SAUSA300_1934, Phi77 ORF020-like protein, phage major tail protein, Staphylococcus aureus

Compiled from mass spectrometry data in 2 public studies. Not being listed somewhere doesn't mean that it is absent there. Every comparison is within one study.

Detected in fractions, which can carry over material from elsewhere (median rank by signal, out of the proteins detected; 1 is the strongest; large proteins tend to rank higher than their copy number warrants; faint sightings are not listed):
  cultured cells, culture medium [no. 290 of 1400 (1 study)]

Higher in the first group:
  Staphylococcus aureus USA300 Lac (JE2) cells; 6 µM L15 (5 h) vs DMSO: 7× (n=4)

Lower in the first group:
  secreted proteins from Staphylococcus aureus USA300 LAC cultures grown in TSB; 6 h vs 3 h of growth: 1.6× (n=4)
  secreted proteins from Staphylococcus aureus USA300 LAC cultures grown in TSB; 16 h vs 3 h of growth: 9.4× (n=4)